== Nubp1 – Cytosolic Fe-S cluster assembly factor Nubp1 homolog, Drosophila melanogaster [Q9VJI9] ==

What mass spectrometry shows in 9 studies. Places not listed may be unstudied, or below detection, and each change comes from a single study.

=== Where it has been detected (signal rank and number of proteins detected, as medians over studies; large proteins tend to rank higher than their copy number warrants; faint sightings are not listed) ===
* preblastoderm embryo extract; rank 860 of 2500 (1 study)
* S2 cells (Drosophila melanogaster with Cricket paralysis virus); rank 930 of 1400 (1 study)
* larva; rank 1900 of 5100 (2 studies, 1500 to 2200)
* S2R+ cells; rank 2100 of 4200 (1 study)
* testis; rank 2400 of 5700 (1 study)
* head; rank 2500 of 5300 (3 studies, 2100 to 2800)
* prepupa; rank 4200 of 6900 (1 study)